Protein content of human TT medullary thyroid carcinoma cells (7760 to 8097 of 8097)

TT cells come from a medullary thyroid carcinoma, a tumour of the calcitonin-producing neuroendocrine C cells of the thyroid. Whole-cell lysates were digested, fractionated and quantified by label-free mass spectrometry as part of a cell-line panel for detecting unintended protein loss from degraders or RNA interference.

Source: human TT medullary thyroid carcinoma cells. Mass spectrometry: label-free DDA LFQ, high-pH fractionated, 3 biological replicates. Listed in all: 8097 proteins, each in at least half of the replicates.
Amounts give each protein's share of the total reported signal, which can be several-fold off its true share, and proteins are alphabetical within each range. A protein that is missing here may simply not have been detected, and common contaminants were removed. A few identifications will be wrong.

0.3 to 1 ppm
gene	protein_name
ABHD15	Protein ABHD15
ACTMAP	Actin maturation protease
ACVR2A	Activin receptor type-2A
ADAMTS2	A disintegrin and metalloproteinase with thrombospondin motifs 2
ADD2	Beta-adducin
AEBP2	Zinc finger protein AEBP2
AFF3	AF4/FMR2 family member 3
AGMAT	Guanidino acid hydrolase, mitochondrial
AGTPBP1	Cytosolic carboxypeptidase 1
ALKBH2	DNA oxidative demethylase ALKBH2
AMBRA1	Activating molecule in BECN1-regulated autophagy protein 1
ANKRD10	Ankyrin repeat domain-containing protein 10
ARHGAP22	Rho GTPase-activating protein 22
ARHGAP23	Rho GTPase-activating protein 23
ARHGAP8	Rho GTPase-activating protein 8
ASPHD2	Aspartate beta-hydroxylase domain-containing protein 2
ASTN1	Astrotactin-1
ASTN2	Astrotactin-2
ATP6V0A2	V-type proton ATPase 116 kDa subunit a 2
BARX2	Homeobox protein BarH-like 2
BMP5	Bone morphogenetic protein 5
BMPR1A	Bone morphogenetic protein receptor type-1A
BTBD17	BTB/POZ domain-containing protein 17
C12orf57	Protein C10
C14orf93	Uncharacterized protein C14orf93
C15orf39	Uncharacterized protein C15orf39
C1QL1	C1q-related factor
C1RL	Complement C1r subcomponent-like protein
CA13	Carbonic anhydrase 13
CAMKMT	Calmodulin-lysine N-methyltransferase
CAMKV	CaM kinase-like vesicle-associated protein
CCDC126	Coiled-coil domain-containing protein 126
CCDC71	Coiled-coil domain-containing protein 71
CCDC92	Coiled-coil domain-containing protein 92
CCND1	G1/S-specific cyclin-D1
CCNQ	Cyclin-Q
CCSER2	Serine-rich coiled-coil domain-containing protein 2
CDC25C	M-phase inducer phosphatase 3
CEBPD	CCAAT/enhancer-binding protein delta
CENPU	Centromere protein U
CEP63	Centrosomal protein of 63 kDa
CFAP410	Cilia- and flagella-associated protein 410
CHCHD5	Coiled-coil-helix-coiled-coil-helix domain-containing protein 5
CHFR	E3 ubiquitin-protein ligase CHFR
CIDEA	Lipid transferase CIDEA
CINP	Cyclin-dependent kinase 2-interacting protein
CLCN6	H(+)/Cl(-) exchange transporter 6
CLDN4	Claudin-4
CLYBL	Citramalyl-CoA lyase, mitochondrial
CNKSR1	Connector enhancer of kinase suppressor of ras 1
CNTFR	Ciliary neurotrophic factor receptor subunit alpha
CPA4	Carboxypeptidase A4
CRPPA	D-ribitol-5-phosphate cytidylyltransferase
CRY1	Cryptochrome-1
CTHRC1	Collagen triple helix repeat-containing protein 1
CTSL	Procathepsin L
DAB1	Disabled homolog 1
DCAF5	DDB1- and CUL4-associated factor 5
DCP2	m7GpppN-mRNA hydrolase
DCUN1D4	DCN1-like protein 4
DEAF1	Deformed epidermal autoregulatory factor 1 homolog
DENND2B	DENN domain-containing protein 2B
DGKD	Diacylglycerol kinase delta
DHDDS	Dehydrodolichyl diphosphate synthase complex subunit DHDDS
DHX33	ATP-dependent RNA helicase DHX33
DSTYK	Dual serine/threonine and tyrosine protein kinase
DTX2	Probable E3 ubiquitin-protein ligase DTX2
DUS1L	tRNA-dihydrouridine(16/17) synthase [NAD(P)(+)]-like
DYNC2LI1	Cytoplasmic dynein 2 light intermediate chain 1
EDIL3	EGF-like repeat and discoidin I-like domain-containing protein 3
EDNRB	Endothelin receptor type B
EFCAB7	EF-hand calcium-binding domain-containing protein 7
ELK1	ETS domain-containing protein Elk-1
ENDOG	Endonuclease G, mitochondrial
ENTPD8	Ectonucleoside triphosphate diphosphohydrolase 8
ERBB3	Receptor tyrosine-protein kinase erbB-3
ERC2	ERC protein 2
FAM107B	Protein FAM107B
FANCD2	Fanconi anemia group D2 protein
FBXL19	F-box/LRR-repeat protein 19
FBXW4	F-box/WD repeat-containing protein 4
FBXW5	F-box/WD repeat-containing protein 5
FGD6	FYVE, RhoGEF and PH domain-containing protein 6
FNIP2	Folliculin-interacting protein 2
FOXO6	Forkhead box protein O6
FRY	Protein furry homolog
FSAF1	40S small subunit processome assembly factor 1
FZD1	Frizzled-1
FZR1	Fizzy-related protein homolog
GAN	Gigaxonin
GINS1	DNA replication complex GINS protein PSF1
GMCL1/GMCL2	Germ cell-less protein-like 1
GMPR	GMP reductase 1
GON7	EKC/KEOPS complex subunit GON7
GPBP1L1	Vasculin-like protein 1
GPRASP1	G-protein coupled receptor-associated sorting protein 1
GRAMD4	GRAM domain-containing protein 4
GRIA1	Glutamate receptor 1
GRIN2A	Glutamate receptor ionotropic, NMDA 2A
GUCY1A2	Guanylate cyclase soluble subunit alpha-2
HASPIN	Serine/threonine-protein kinase haspin
HFE	Hereditary hemochromatosis protein
HJURP	Holliday junction recognition protein
HNF1A	Hepatocyte nuclear factor 1-alpha
HOXC8	Homeobox protein Hox-C8
HSPB6	Heat shock protein beta-6
ICA1L	Islet cell autoantigen 1-like protein
IFIT1	Antiviral innate immune response effector IFIT1
IFT70A/IFT70B	Intraflagellar transport protein 70A
IKBKB	Inhibitor of nuclear factor kappa-B kinase subunit beta
IRAK4	Interleukin-1 receptor-associated kinase 4
ITGB1BP1	Integrin beta-1-binding protein 1
ITGB8	Integrin beta-8
ITPKC	Inositol-trisphosphate 3-kinase C
JAG1	Protein jagged-1
JMJD7	Bifunctional peptidase and (3S)-lysyl hydroxylase JMJD7
KCTD12	BTB/POZ domain-containing protein KCTD12
KDM6B	Lysine-specific demethylase 6B
KHDRBS2	KH domain-containing, RNA-binding, signal transduction-associated protein 2
KIAA0930	Uncharacterized protein KIAA0930
KIF26B	Kinesin-like protein KIF26B
KLHDC10	Kelch domain-containing protein 10
KLHDC8A	Kelch domain-containing protein 8A
KLHL14	Kelch-like protein 14
KLHL25	Kelch-like protein 25
KRTCAP3	Keratinocyte-associated protein 3
LARGE1	Xylosyl- and glucuronyltransferase LARGE1
LEPROT	Leptin receptor gene-related protein
LIMD1	LIM domain-containing protein 1
LRP8	Low-density lipoprotein receptor-related protein 8
LRRC38	Leucine-rich repeat-containing protein 38
LRRC42	Leucine-rich repeat-containing protein 42
LSM11	U7 snRNA-associated Sm-like protein LSm11
MANBAL	Protein MANBAL
MAP3K1	Mitogen-activated protein kinase kinase kinase 1
MFSD9	Major facilitator superfamily domain-containing protein 9
MICALL2	MICAL-like protein 2
MMACHC	Cyanocobalamin reductase / alkylcobalamin dealkylase
MMP24	Matrix metalloproteinase-24
MSL3	MSL complex subunit 3
MUTYH	Adenine DNA glycosylase
NAA38	N-alpha-acetyltransferase 38, NatC auxiliary subunit
NADK	NAD kinase
NDFIP2	NEDD4 family-interacting protein 2
NDRG4	Protein NDRG4
NEK4	Serine/threonine-protein kinase Nek4
NELL2	Protein kinase C-binding protein NELL2
NFATC3	Nuclear factor of activated T-cells, cytoplasmic 3
NFX1	Transcriptional repressor NF-X1
NGLY1	Peptide-N(4)-(N-acetyl-beta-glucosaminyl)asparagine amidase
NOS2	Nitric oxide synthase, inducible
NPRL3	GATOR1 complex protein NPRL3
NR2F2/NR2F1	COUP transcription factor 2
NRBF2	Nuclear receptor-binding factor 2
NRSN1	Neurensin-1
NUAK1	NUAK family SNF1-like kinase 1
NUFIP1	FMR1-interacting protein NUFIP1
ODF2	Outer dense fiber protein 2
OMA1	Metalloendopeptidase OMA1, mitochondrial
OSBP2	Oxysterol-binding protein 2
PABIR2	PABIR family member 2
PAX6	Paired box protein Pax-6
PCBP3	Poly(rC)-binding protein 3
PDE1B	Dual specificity calcium/calmodulin-dependent 3',5'-cyclic nucleotide phosphodiesterase 1B
PDSS1	All trans-polyprenyl-diphosphate synthase PDSS1
PIAS3	E3 SUMO-protein ligase PIAS3
PIPOX	Peroxisomal sarcosine oxidase
PJA1	E3 ubiquitin-protein ligase Praja-1
PKNOX1	Homeobox protein PKNOX1
PLCXD1	PI-PLC X domain-containing protein 1
PLD6	Mitochondrial cardiolipin hydrolase
PNMA6A	Paraneoplastic antigen-like protein 6A
POLE2	DNA polymerase epsilon subunit 2
POLE4	DNA polymerase epsilon subunit 4
PORCN	Protein-serine O-palmitoleoyltransferase porcupine
PPCDC	Phosphopantothenoylcysteine decarboxylase
PPDPF	Pancreatic progenitor cell differentiation and proliferation factor
PPM1D	Protein phosphatase 1D
PPP1R35	Protein phosphatase 1 regulatory subunit 35
PPP4R3C	Protein PPP4R3C
PRKAA2	5'-AMP-activated protein kinase catalytic subunit alpha-2
PRKRIP1	PRKR-interacting protein 1
PTTG1	Securin
PUS7L	Pseudouridylate synthase PUS7L
QSER1	Glutamine and serine-rich protein 1
RANGRF	Ran guanine nucleotide release factor
RBKS	Ribokinase
RGS10	Regulator of G-protein signaling 10
RGS19	Regulator of G-protein signaling 19
RGS6	Regulator of G-protein signaling 6
RIGI	Antiviral innate immune response receptor RIG-I
RIMBP2	RIMS-binding protein 2
RIN1	Ras and Rab interactor 1
RIOK3	Serine/threonine-protein kinase RIO3
RNF121	E3 ubiquitin ligase RNF121
ROR1	Inactive tyrosine-protein kinase transmembrane receptor ROR1
RPAP2	Putative RNA polymerase II subunit B1 CTD phosphatase RPAP2
RPS6KA6	Ribosomal protein S6 kinase alpha-6
RRAGB	Ras-related GTP-binding protein B
RTL8C/RTL8B	Retrotransposon Gag-like protein 8C
SAMD8	Sphingomyelin synthase-related protein 1
SCAND1	SCAN domain-containing protein 1
SDHAF1	Succinate dehydrogenase assembly factor 1, mitochondrial
SECISBP2	Selenocysteine insertion sequence-binding protein 2
SEMA4G	Semaphorin-4G
SERAC1	Protein SERAC1
SETD1B	Histone-lysine N-methyltransferase SETD1B
SFR1	Swi5-dependent recombination DNA repair protein 1 homolog
SH3YL1	SH3 domain-containing YSC84-like protein 1
SHCBP1	SHC SH2 domain-binding protein 1
SKA1	SKA complex subunit 1
SKA3	Spindle and kinetochore-associated protein 3
SKP2	S-phase kinase-associated protein 2
SLBP	Histone RNA hairpin-binding protein
SLC23A2	Solute carrier family 23 member 2
SLC25A51	Mitochondrial nicotinamide adenine dinucleotide transporter SLC25A51
SLC25A53	Solute carrier family 25 member 53
SLC26A6	Solute carrier family 26 member 6
SLC2A6	Solute carrier family 2, facilitated glucose transporter member 6
SLC35A5	UDP-sugar transporter protein SLC35A5
SLC35B3	Adenosine 3'-phospho 5'-phosphosulfate transporter 2
SLC35F3	Solute carrier family 35 member F3
SLCO1A2	Solute carrier organic anion transporter family member 1A2
SLF2	SMC5-SMC6 complex localization factor protein 2
SLITRK4	SLIT and NTRK-like protein 4
SMIM7	Small integral membrane protein 7
SMIM8	Small integral membrane protein 8
SNRNP35	U11/U12 small nuclear ribonucleoprotein 35 kDa protein
SNX29	Sorting nexin-29
SP4	Transcription factor Sp4
SPATA33	Spermatogenesis-associated protein 33
SRD5A3	Polyprenal reductase
ST6GALNAC4	Alpha-N-acetyl-neuraminyl-2,3-beta-galactosyl-1,3-N-acetyl-galactosaminide alpha-2,6-sialyltransferase
STK10	Serine/threonine-protein kinase 10
STOML1	Stomatin-like protein 1
SYNE4	Nesprin-4
TAF11	Transcription initiation factor TFIID subunit 11
TBX1	T-box transcription factor TBX1
TBXAS1	Thromboxane-A synthase
TCTN2	Tectonic-2
TECPR2	Tectonin beta-propeller repeat-containing protein 2
TFAP2D	Transcription factor AP-2-delta
THEMIS2	Protein THEMIS2
TINF2	TERF1-interacting nuclear factor 2
TKTL1	Transketolase-like protein 1
TLE2	Transducin-like enhancer protein 2
TLR2	Toll-like receptor 2
TMCC2	Transmembrane and coiled-coil domains protein 2
TMEM102	Transmembrane protein 102
TMEM134	Transmembrane protein 134
TMEM176B	Transmembrane protein 176B
TMEM198	Transmembrane protein 198
TMEM94	Transmembrane protein 94
TOMM5	Mitochondrial import receptor subunit TOM5 homolog
TOX	Thymocyte selection-associated high mobility group box protein TOX
TRAPPC6A	Trafficking protein particle complex subunit 6A
TRERF1	Transcriptional-regulating factor 1
TRMT10A	tRNA methyltransferase 10 homolog A
TSHZ2	Teashirt homolog 2
TSPAN1	Tetraspanin-1
TTL	Tubulin--tyrosine ligase
TUBE1	Tubulin epsilon chain
UBOX5	RING finger protein 37
UHMK1	Serine/threonine-protein kinase Kist
UNC93B1	Protein unc-93 homolog B1
USP35	Ubiquitin carboxyl-terminal hydrolase 35
USP36	Ubiquitin carboxyl-terminal hydrolase 36
UVSSA	UV-stimulated scaffold protein A
VLDLR	Very low-density lipoprotein receptor
VWA1	von Willebrand factor A domain-containing protein 1
VWA2	von Willebrand factor A domain-containing protein 2
WSB2	WD repeat and SOCS box-containing protein 2
XYLT2	Xylosyltransferase 2
YAE1	Protein YAE1 homolog
YY2	Transcription factor YY2
ZCCHC12	Zinc finger CCHC domain-containing protein 12
ZCCHC7	Zinc finger CCHC domain-containing protein 7
ZCCHC9	Zinc finger CCHC domain-containing protein 9
ZDHHC16	Palmitoyltransferase ZDHHC16
ZER1	Protein zer-1 homolog
ZFX/ZFY	Zinc finger X-chromosomal protein
ZNF146	Zinc finger protein OZF
ZNF174	Zinc finger protein 174
ZNF317	Zinc finger protein 317
ZNF639	Zinc finger protein 639
ZNF664	Zinc finger protein 664
ZNF672	Zinc finger protein 672
ZNF711	Zinc finger protein 711
ZNF770	Zinc finger protein 770
ZNHIT3	Zinc finger HIT domain-containing protein 3

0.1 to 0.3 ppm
gene	protein_name
ABHD2	Monoacylglycerol lipase ABHD2
AEBP1	Adipocyte enhancer-binding protein 1
ATG4D	Cysteine protease ATG4D
BARD1	BRCA1-associated RING domain protein 1
BRWD3	Bromodomain and WD repeat-containing protein 3
C17orf100	Uncharacterized protein C17orf100
C1R	Complement C1r subcomponent
CCDC57	Coiled-coil domain-containing protein 57
CCDC61	Centrosomal protein CCDC61
EEF1AKMT4	EEF1A lysine methyltransferase 4
ELOVL4	Very long chain fatty acid elongase 4
ENPEP	Glutamyl aminopeptidase
ERCC8	DNA excision repair protein ERCC-8
FAM161A	Protein FAM161A
HNF4G	Hepatocyte nuclear factor 4-gamma
IFIH1	Interferon-induced helicase C domain-containing protein 1
LUM	Lumican
MAPK6	Mitogen-activated protein kinase 6
MFSD4B	Sodium-dependent glucose transporter 1
MID1IP1	Mid1-interacting protein 1
MTBP	Mdm2-binding protein
MTRR	Methionine synthase reductase
NPR1	Atrial natriuretic peptide receptor 1
OGFRL1	Opioid growth factor receptor-like protein 1
PCDHB16	Protocadherin beta-16
PLCXD3	PI-PLC X domain-containing protein 3
PLEKHM1	Pleckstrin homology domain-containing family M member 1
PLEKHM3	Pleckstrin homology domain-containing family M member 3
POC1A	POC1 centriolar protein homolog A
PPP1R15B	Protein phosphatase 1 regulatory subunit 15B
R3HCC1	R3H and coiled-coil domain-containing protein 1
RAB26	Ras-related protein Rab-26
RBM41	RNA-binding protein 41
SAPCD2	Suppressor APC domain-containing protein 2
SETMAR	Histone-lysine N-methyltransferase SETMAR
SH3RF1	E3 ubiquitin-protein ligase SH3RF1
SLC10A3	P3 protein
SLC29A3	Equilibrative nucleoside transporter 3
SLITRK5/SLITRK6	SLIT and NTRK-like protein 5
SLX4IP	Protein SLX4IP
SPATA2	Spermatogenesis-associated protein 2
SPIN3	Spindlin-3
TAF1B	TATA box-binding protein-associated factor RNA polymerase I subunit B
TTC38	Tetratricopeptide repeat protein 38
WDR25	WD repeat-containing protein 25
ZBTB3	Zinc finger and BTB domain-containing protein 3
ZNF845/ZNF320	Zinc finger protein 845

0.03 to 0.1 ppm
gene	protein
VCPKMT	Protein N-lysine methyltransferase METTL21D